**EDC4 – Enhancer of mRNA-decapping protein 4, Macaca fascicularis [A0A2K5UR53]**

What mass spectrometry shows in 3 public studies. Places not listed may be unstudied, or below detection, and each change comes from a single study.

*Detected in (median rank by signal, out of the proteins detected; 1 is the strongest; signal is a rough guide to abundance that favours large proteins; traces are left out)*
- liver [#770 of 4300 (1 study)]
- cerebral cortex [#2900 of 5300 (1 study)]
- spinal cord [#3200 of 5200 (1 study)]

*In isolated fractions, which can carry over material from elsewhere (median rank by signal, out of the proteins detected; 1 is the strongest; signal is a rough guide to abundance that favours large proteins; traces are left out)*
- cerebral cortex, synaptosomes [#1800 of 7900 (1 study)]